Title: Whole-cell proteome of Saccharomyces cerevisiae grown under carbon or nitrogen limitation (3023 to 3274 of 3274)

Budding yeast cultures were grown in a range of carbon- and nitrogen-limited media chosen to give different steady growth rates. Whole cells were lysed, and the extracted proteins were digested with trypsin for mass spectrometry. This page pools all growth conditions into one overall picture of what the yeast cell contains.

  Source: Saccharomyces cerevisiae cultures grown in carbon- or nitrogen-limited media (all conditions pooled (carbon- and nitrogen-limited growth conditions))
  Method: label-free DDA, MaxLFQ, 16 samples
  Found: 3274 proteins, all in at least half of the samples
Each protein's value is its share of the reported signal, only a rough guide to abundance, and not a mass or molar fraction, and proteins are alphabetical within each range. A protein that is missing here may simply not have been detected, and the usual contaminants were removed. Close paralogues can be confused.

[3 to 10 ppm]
  AAR2 – A1 cistron-splicing factor AAR2 [P32357]
  AFG1 – Protein AFG1 [P32317]
  AGX1 – Alanine--glyoxylate aminotransferase 1 [P43567]
  AIM18 – Altered inheritance of mitochondria protein 18, mitochondrial [P38884]
  AIM3 – Altered inheritance of mitochondria protein 3 [P38266]
  AIR1 – Protein AIR1 [P40507]
  AIR2 – Protein AIR2 [Q12476]
  ALG14 – UDP-N-acetylglucosamine transferase subunit ALG14 [P38242]
  AMS1 – Alpha-mannosidase [P22855]
  ANY1 – Scramblase ANY1 [Q03687]
  ARE1 – Sterol O-acyltransferase 1 [P25628]
  ARH1 – Probable NADPH:adrenodoxin oxidoreductase, mitochondrial [P48360]
  ASI3 – Probable ERAD-associated E3 ubiquitin-protein ligase ASI1 [P53983]
  AST1 – Protein AST1 [P35183]
  ATE1 – Arginyl-tRNA--protein transferase 1 [P16639]
  ATG20 – Autophagy-related protein 20 [Q07528]
  ATG7 – Ubiquitin-like modifier-activating enzyme ATG7 [P38862]
  ATP15 – ATP synthase subunit epsilon, mitochondrial [P21306]
  ATP25 – ATPase synthesis protein 25, mitochondrial [Q03153]
  AVT5 – Vacuolar amino acid transporter 5 [P38176]
  BEM1 – Bud emergence protein 1 [P29366]
  BNI1 – Protein BNI1 [P41832]
  BNI4 – Protein BNI4 [P53858]
  BUB3 – Spindle assembly checkpoint protein BUB3 [P26449]
  BUL1 – Ubiquitin ligase-binding protein BUL1 [P48524]
  CBP2 – Cytochrome B pre-mRNA-processing protein 2 [P03874]
  CCH1 – Calcium-channel protein CCH1 [P50077]
  CDC4 – Cell division control protein 4 [P07834]
  COS1/COS4/COS3/… – Protein COS1 [P53822]
  COS9 – Protein COS9 [P36034]
  COX11 – Cytochrome c oxidase assembly protein COX11, mitochondrial [P19516]
  CPR2 – Peptidyl-prolyl cis-trans isomerase B [P23285]
  CPR4 – Peptidyl-prolyl cis-trans isomerase CPR4 [P25334]
  CRT10 – Protein CRT10 [Q08226]
  CSA1 – CDC5 pindle pole body anchor protein 1 [Q06616]
  CSN9 – COP9 signalosome complex subunit 9 [Q03981]
  CTK1 – CTD kinase subunit alpha [Q03957]
  CTK2 – CTD kinase subunit beta [P46962]
  CTK3 – CTD kinase subunit gamma [P46963]
  CUE4 – CUE domain-containing protein CUE4 [Q04201]
  CYK3 – Cytokinesis protein 3 [Q07533]
  DAL2 – Allantoicase [P25335]
  DAM1 – DASH complex subunit DAM1 [P53267]
  DBF20 – Serine/threonine-protein kinase DBF20 [P32328]
  DCK1 – DOCK-like protein 1 [Q06409]
  DCN1 – Defective in cullin neddylation protein 1 [Q12395]
  DIF1 – Damage-regulated import facilitator 1 [O13577]
  DMA1 – E3 ubiquitin-protein ligase DMA1 [P38823]
  DML1 – Protein DML1 [Q03652]
  DOT6 – Transcriptional regulatory protein DOT6 [P40059]
  DSS1 – Exoribonuclease II, mitochondrial [P39112]
  DUF1 – DUB-associated factor 1 [Q99247]
  DUO1 – DASH complex subunit DUO1 [P53168]
  EBS1 – Nonsense-mediated mRNA decay factor EBS1 [Q03466]
  ECM32 – Putative ATP-dependent RNA helicase ECM32 [P32644]
  EMC3 – ER membrane protein complex subunit 3 [P36039]
  EOS1 – N-glycosylation protein EOS1 [P53938]
  EPT1 – Choline/ethanolaminephosphotransferase 1 [P22140]
  FHL1 – Pre-rRNA-processing protein FHL1 [P39521]
  FKH1 – Fork head protein homolog 1 [P40466]
  FMP40 – Protein adenylyltransferase SelO, mitochondrial [Q08968]
  FOX2 – Peroxisomal hydratase-dehydrogenase-epimerase [Q02207]
  GCR2 – Glycolytic genes transcriptional activator GCR2 [Q01722]
  GEP7 – Genetic interactor of prohibitin 7, mitochondrial [P53171]
  GFD2 – Good for full DBP5 activity protein 2 [P25370]
  GPC1 – Glycerophosphocholine acyltransferase 1 [P48236]
  GPI15 – Phosphatidylinositol N-acetylglucosaminyltransferase subunit GPI15 [P53961]
  GPR1 – G protein-coupled receptor GPR1 [Q12361]
  GRX8 – Glutaredoxin-8 [Q05926]
  GSY1 – Glycogen [starch] synthase isoform 1 [P23337]
  GUD1 – Probable guanine deaminase [Q07729]
  HAL5 – Serine/threonine-protein kinase HAL5 [P38970]
  HEM25 – Mitochondrial glycine transporter [Q07534]
  HFI1 – SAGA complex subunit HFI1 [Q12060]
  HSH49 – Protein HSH49 [Q99181]
  HYM1 – Protein HYM1 [P32464]
  IBA57 – Iron-sulfur cluster assembly factor IBA57, mitochondrial [P47158]
  ICL1 – Isocitrate lyase [P28240]
  IES3 – Ino eighty subunit 3 [Q12345]
  ILM1 – Protein ILM1 [P47155]
  IMA1 – Oligo-1,6-glucosidase IMA1 [P53051]
  IMP2' – Sugar utilization regulatory protein IMP2 [P32351]
  IOC2 – ISWI one complex protein 2 [Q12072]
  IOC4 – ISWI one complex protein 4 [Q04213]
  IRA2 – Inhibitory regulator protein IRA2 [P19158]
  JJJ1 – J protein JJJ1 [P53863]
  KEX2 – Kexin [P13134]
  KHA1 – K(+)/H(+) antiporter 1 [P40309]
  KIN4 – Serine/threonine-protein kinase KIN4 [Q01919]
  KOG1 – Target of rapamycin complex 1 subunit KOG1 [P38873]
  KSP1 – Serine/threonine-protein kinase KSP1 [P38691]
  LAS21 – GPI ethanolamine phosphate transferase 2 [P40367]
  MAK10 – N-alpha-acetyltransferase 35, NatC auxiliary subunit [Q02197]
  MCH1 – Probable transporter MCH1 [Q07376]
  MCM16 – Inner kinetochore subunit MCM16 [Q12262]
  MCP2 – ABC1 family protein MCP2 [Q06567]
  MDM10 – Mitochondrial distribution and morphology protein 10 [P18409]
  MED11 – Mediator of RNA polymerase II transcription subunit 11 [Q99278]
  MET16 – Phosphoadenosine phosphosulfate reductase [P18408]
  MET4 – Transcriptional activator of sulfur metabolism MET4 [P32389]
  MGA2 – Protein MGA2 [P40578]
  MMT1 – Mitochondrial metal transporter 1 [Q03218]
  MNL1 – ER degradation-enhancing alpha-mannosidase-like protein 1 [P38888]
  MNR2 – Manganese resistance protein MNR2 [P35724]
  MPD1 – Protein disulfide-isomerase MPD1 [Q12404]
  MPE1 – Protein MPE1 [P35728]
  MRPS18 – Small ribosomal subunit protein uS11m [P42847]
  MRPS28 – Small ribosomal subunit protein uS15m [P21771]
  MSN4 – Zinc finger protein MSN4 [P33749]
  MTC4 – Maintenance of telomere capping protein 4 [P38335]
  MTF2 – Mitochondrial translation factor 2 [P10849]
  MUD1 – U1 small nuclear ribonucleoprotein A [P32605]
  MUD2 – Splicing factor MUD2 [P36084]
  NAF1 – H/ACA ribonucleoprotein complex non-core subunit NAF1 [P53919]
  NCS6 – Cytoplasmic tRNA 2-thiolation protein 1 [P53088]
  NGG1 – SAGA complex subunit NGG1 [P32494]
  NGL1 – RNA exonuclease NGL1 [Q08213]
  NGL2 – RNA exonuclease NGL2 [Q03264]
  NMA2 – Nicotinamide/nicotinic acid mononucleotide adenylyltransferase 2 [P53204]
  NPR2 – Nitrogen permease regulator 2 [P39923]
  NPR3 – Nitrogen permease regulator 3 [P38742]
  NQM1 – Transaldolase NQM1 [P53228]
  NSE1 – Non-structural maintenance of chromosomes element 1 [Q07913]
  NUR1 – Nuclear rim protein 1 [Q12066]
  OCA6 – Putative tyrosine-protein phosphatase OCA6 [Q12454]
  OM45 – Mitochondrial outer membrane protein OM45 [P16547]
  ORC5 – Origin recognition complex subunit 5 [P50874]
  PCL8 – PHO85 cyclin-8 [Q08966]
  PEX22 – Peroxisome assembly protein 22 [P39718]
  PEX8 – Peroxisomal biogenesis factor 8 [P53248]
  PFS2 – Polyadenylation factor subunit 2 [P42841]
  PGD1 – Mediator of RNA polymerase II transcription subunit 3 [P40356]
  PHO2 – Regulatory protein PHO2 [P07269]
  PHO87 – Inorganic phosphate transporter PHO87 [P25360]
  PIB2 – Glutamine sensor PIB2 [P53191]
  PMT5 – Dolichyl-phosphate-mannose--protein mannosyltransferase 5 [P52867]
  PMT7 – Probable dolichyl-phosphate-mannose--protein mannosyltransferase 7 [Q06644]
  PNT1 – Pentamidine resistance factor, mitochondrial [P38969]
  POL12 – DNA polymerase alpha subunit B [P38121]
  POL2 – DNA polymerase epsilon catalytic subunit A [P21951]
  POP1 – Ribonucleases P/MRP protein subunit POP1 [P41812]
  POP5 – Ribonuclease P/MRP protein subunit POP5 [P28005]
  POP8 – Ribonucleases P/MRP protein subunit POP8 [P38208]
  PRP9 – Pre-mRNA-splicing factor PRP9 [P19736]
  PSK1 – Serine/threonine-protein kinase PSK1 [P31374]
  PUN1 – Protein PUN1 [Q06991]
  PXL1 – Paxillin-like protein 1 [P36166]
  RAV1 – Regulator of V-ATPase in vacuolar membrane protein 1 [P47104]
  RAX1 – Bud site selection protein RAX1 [Q08760]
  RCM1 – 25S rRNA (cytosine(2278)-C(5))-methyltransferase [P53972]
  RGA1 – Rho-type GTPase-activating protein 1 [P39083]
  RIB7 – 2,5-diamino-6-ribosylamino-4(3H)-pyrimidinone 5'-phosphate reductase [P33312]
  RIM20 – pH-response regulator protein palA/RIM20 [Q12033]
  RIO1 – Serine/threonine-protein kinase RIO1 [Q12196]
  RMD8 – Sporulation protein RMD8 [P43620]
  RMR1 – Reduced meiotic recombination protein 1 [P53060]
  ROD1 – Protein ROD1 [Q02805]
  ROG1 – Putative lipase ROG1 [P53118]
  RRD1 – Serine/threonine-protein phosphatase 2A activator 1 [P40454]
  RRT14 – Regulator of rDNA transcription protein 14 [P40470]
  RSM18 – Small ribosomal subunit protein bS18m [P40033]
  RTT107 – Regulator of Ty1 transposition protein 107 [P38850]
  SAM37 – Sorting assembly machinery 37 kDa subunit [P50110]
  SED1 – Cell wall protein SED1 [Q01589]
  SET2 – Histone-lysine N-methyltransferase, H3 lysine-36 specific [P46995]
  SMF1 – Manganese transporter SMF1 [P38925]
  SMF2 – Manganese transporter SMF2 [P38778]
  SMM1 – tRNA-dihydrouridine(20) synthase [NAD(P)+] [P53720]
  SNF8 – Vacuolar-sorting protein SNF8 [Q12483]
  SNP1 – U1 small nuclear ribonucleoprotein 70 kDa homolog [Q00916]
  SNZ2/SNZ3 – Probable pyridoxal 5'-phosphate synthase subunit SNZ2 [P53824]
  SOK1 – Protein SOK1 [P40317]
  SOL1 – 6-phosphogluconolactonase-like protein 1 [P50278]
  SOL4 – 6-phosphogluconolactonase 4 [P53315]
  SOV1 – Protein SOV1, mitochondrial [Q04748]
  SPC72 – Gamma tubulin complex adapter SPC72 [P39723]
  SPT20 – SAGA complex subunit SPT20 [P50875]
  SQS1 – Protein SQS1 [P53866]
  SSD1 – Protein SSD1 [P24276]
  SSH4 – Protein SSH4 [P32343]
  STE12 – Protein STE12 [P13574]
  SWP82 – SWI/SNF global transcription activator complex subunit SWP82 [P43554]
  TAF7 – Transcription initiation factor TFIID subunit 7 [Q05021]
  TEA1 – TY1 enhancer activator [P47988]
  TEM1 – Protein TEM1 [P38987]
  TES1 – Peroxisomal acyl-coenzyme A thioester hydrolase 1 [P41903]
  TFB4 – General transcription and DNA repair factor IIH subunit TFB4 [Q12004]
  TFC4 – Transcription factor tau 131 kDa subunit [P33339]
  TGL4 – Triacylglycerol lipase 4 [P36165]
  TGL5 – Triacylglycerol lipase 5 [Q12043]
  THI3 – Thiamine metabolism regulatory protein THI3 [Q07471]
  TIM11 – ATP synthase subunit e, mitochondrial [P81449]
  TMN2 – Transmembrane 9 superfamily member 2 [Q04562]
  TPN1 – Vitamin B6 transporter TPN1 [P53099]
  TRM13 – tRNA:m(4)X modification enzyme TRM13 [Q12383]
  UBX3 – UBX domain-containing protein 3 [Q12229]
  UIP4 – ULP1-interacting protein 4 [Q08926]
  UTP30 – Ribosome biogenesis protein UTP30 [P36144]
  VAM3 – Syntaxin VAM3 [Q12241]
  VIR1 – Protein virilizer [P53185]
  VMS1 – tRNA endonuclease VMS1 [Q04311]
  VPS60 – Vacuolar protein-sorting-associated protein 60 [Q03390]
  VTS1 – RNA-binding protein VTS1 [Q08831]
  WSC2 – Cell wall integrity and stress response component 2 [P53832]
  YCL049C – Uncharacterized protein YCL049C [P25577]
  YDL180W – Uncharacterized membrane protein YDL180W [Q12301]
  YER034W – Uncharacterized protein YER034W [P40022]
  YGL185C – Putative 2-hydroxyacid dehydrogenase YGL185C [P53100]
  YGR117C – Uncharacterized protein YGR117C [P53270]
  YGR283C – Putative methyltransferase YGR283C [P53336]
  YHC1 – U1 small nuclear ribonucleoprotein C [Q05900]
  YHR078W – Uncharacterized protein YHR078W [P38799]
  YHR097C – Uncharacterized protein YHR097C [P38809]
  YIL001W – Ankyrin repeat-containing protein YIL001W [P40560]
  YJL193W – Uncharacterized transporter YJL193W [P39542]
  YLR345W – Putative 6-phosphofructo-2-kinase/fructose-2,6-bisphosphatase YLR345W [Q06137]
  YML119W – Uncharacterized protein YML119W [Q03208]
  YMR155W – Uncharacterized membrane protein YMR155W [Q03795]
  YMR196W – Uncharacterized protein YMR196W [Q04336]
  YMR253C – Uncharacterized membrane protein YMR253C [Q04835]
  YNL058C – Vacuolar membrane protein YNL058C [P53947]
  YNL320W – Uncharacterized membrane protein YNL320W [P42840]
  YOR022C – Probable phospholipase YOR022C, mitochondrial [Q12204]
  YOR097C – Uncharacterized protein YOR097C [Q12274]
  YPR147C – Lipid droplet-associated triacylglycerol lipase [Q06522]
  YRF1-1/YRF1-5/YRF1-8/… – Y' element ATP-dependent helicase protein 1 copy 1 [P0CX20]
  ZRT3 – Zinc-regulated transporter 3 [P34240]

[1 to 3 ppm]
  AAD16 – Putative aryl-alcohol dehydrogenase AAD16 [Q02895]
  APM4 – AP-2 complex subunit mu [Q99186]
  BRE2 – COMPASS component BRE2 [P43132]
  BYE1 – Transcription factor BYE1 [P36106]
  CSN12 – Cop9 signalosome complex subunit 12 [P47130]
  CTT1 – Catalase T [P06115]
  CUS1 – Cold sensitive U2 snRNA suppressor 1 [Q02554]
  DAL81 – Transcriptional activator protein DAL81 [P21657]
  FAR7 – Factor arrest protein 7 [P43592]
  IMA3/IMA4/IMA2 – Oligo-1,6-glucosidase IMA3 [P0CW40]
  IML1 – Vacuolar membrane-associated protein IML1 [P47170]
  MAK32 – Protein MAK32 [P23060]
  MAL12/MAL32 – Alpha-glucosidase MAL12 [P53341]
  MLP2 – Protein MLP2 [P40457]
  MNT2 – Alpha-1,3-mannosyltransferase MNT2 [P53059]
  MRX1 – MIOREX complex component 1 [P40050]
  MST1 – Threonine--tRNA ligase, mitochondrial [P07236]
  ORC3 – Origin recognition complex subunit 3 [P54790]
  PRK1 – Actin-regulating kinase PRK1 [P40494]
  SPP382 – Pre-mRNA-splicing factor SPP382 [Q06411]
  SSL1 – General transcription and DNA repair factor IIH subunit SSL1 [Q04673]
  SSL2 – General transcription and DNA repair factor IIH helicase/translocase subunit XPB/SSL2 [Q00578]
  SUS1 – SAGA complex subunit SUS1 [Q6WNK7]
  TOR2 – Serine/threonine-protein kinase TOR2 [P32600]
  YPR003C – Putative sulfate transporter YPR003C [P53394]